C4B63_14g170, 19S proteasome regulatory subunit, Trypanosoma cruzi

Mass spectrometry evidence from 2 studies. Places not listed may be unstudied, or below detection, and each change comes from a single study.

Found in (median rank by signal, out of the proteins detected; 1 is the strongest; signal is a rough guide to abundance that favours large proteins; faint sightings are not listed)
cultured cells (Trypanosoma cruzi with Rattus norvegicus) | #600 of 3100 (1 study)
cultured cells | #660 of 3200 (1 study)
trypomastigotes | #860 of 2300 (1 study)

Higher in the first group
cell-derived trypomastigotes vs epimastigotes [Trypanosoma cruzi Sylvio X10 cell culture-derived trypomastigotes from infected H9-C2 cardiomyocyte cultures vs Trypanosoma cruzi Sylvio X10 epimastigotes from axenic culture]: 1.3x (n=4)